== Mus musculus Clcnka (Chloride channel protein ClC-Ka) ==

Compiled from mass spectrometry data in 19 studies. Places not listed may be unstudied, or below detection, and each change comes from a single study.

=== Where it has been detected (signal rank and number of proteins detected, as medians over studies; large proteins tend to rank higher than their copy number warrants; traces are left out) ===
- kidney: no. 2900 of 5500 (14 studies, middle half 2700 to 3200)
- glomerulus: no. 4000 of 6200 (2 studies, 2800 to 5200)
- kidney tubules: no. 4600 of 6600 (1 study)

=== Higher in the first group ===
- LPS and IL-4 (24 h) vs naive — CD19+ B cells sorted from lymph nodes of adult C57BL/6 mice — 3.7x (n=3)
- LPS vs untreated, in ROSA control knockout cells — RAW264.7-Dox-Cas9 mouse macrophage cells with Cas9 induced by doxycycline — 4.2x (n=3)